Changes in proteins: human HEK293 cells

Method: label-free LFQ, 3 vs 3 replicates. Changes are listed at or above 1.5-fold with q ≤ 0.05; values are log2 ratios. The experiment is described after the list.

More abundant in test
- ZCCHC12 – Zinc finger CCHC domain-containing protein 12 — +2.8, 3/3 agree
- TSC22D3 – TSC22 domain family protein 3 — +2.4, 3/3 agree
- JUN – Transcription factor Jun — +2.3, 3/3 agree
- TMBIM6 – Bax inhibitor 1 — +2.2, 3/3 agree
- AKIRIN2 – Akirin-2 — +2.2, 3/3 agree
- PTOV1 – Prostate tumor-overexpressed gene 1 protein — +2.1, 3/3 agree
- ZMYND19 – Zinc finger MYND domain-containing protein 19 — +1.9, 2/2 agree
- ZNF711 – Zinc finger protein 711 — +1.7, 3/3 agree
- RNF187 – E3 ubiquitin-protein ligase RNF187 — +1.5, 3/3 agree
- MED10 – Mediator of RNA polymerase II transcription subunit 10 — +1.2, 3/3 agree
- SINHCAF – SIN3-HDAC complex-associated factor — +1.1, 3/3 agree
- NUSAP1 – Nucleolar and spindle-associated protein 1 — +1.0, 3/3 agree
- CTNNB1 – Catenin beta-1 — +0.9, 3/3 agree
- CYCS – Cytochrome c — +0.9, 3/3 agree
- TPX2 – Targeting protein for Xklp2 — +0.8, 3/3 agree
- MORF4L2 – Mortality factor 4-like protein 2 — +0.7, 3/3 agree

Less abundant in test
- CHCHD2/CHCHD2P9 – Coiled-coil-helix-coiled-coil-helix domain-containing protein 2 — -1.3, 3/3 agree
- LGALS3BP – Galectin-3-binding protein — -0.9, 3/3 agree

The two groups: MG132 vs untreated, in wild type. Wild-type HEK293 cells were treated with the proteasome inhibitor MG132 or left untreated and whole-cell lysates were compared by label-free proteomics. Inhibiting the proteasome stabilises proteins that are normally degraded within minutes to hours.

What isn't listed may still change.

The increased proteins include well-known short-lived regulators such as the transcription factor JUN, the glucocorticoid-induced TSC22D3, beta-catenin and the mitotic proteins NUSAP1 and TPX2, all of which are normally kept low by proteasomal degradation. Few proteins pass the significance test, and CHCHD2 is the most decreased protein.